Title: Synaptic vesicle glycoprotein 2B (SV2B) in Bos taurus

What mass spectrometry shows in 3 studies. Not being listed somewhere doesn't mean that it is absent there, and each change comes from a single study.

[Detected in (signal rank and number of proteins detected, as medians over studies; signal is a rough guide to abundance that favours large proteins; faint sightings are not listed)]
• cerebral cortex [no. 790 of 1200 (1 study)]
• arcuate nucleus [no. 1800 of 4300 (1 study)]

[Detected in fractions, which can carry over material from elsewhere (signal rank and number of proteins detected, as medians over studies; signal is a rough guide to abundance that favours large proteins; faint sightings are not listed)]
• rod outer segments, membranes [no. 270 of 2900 (1 study)]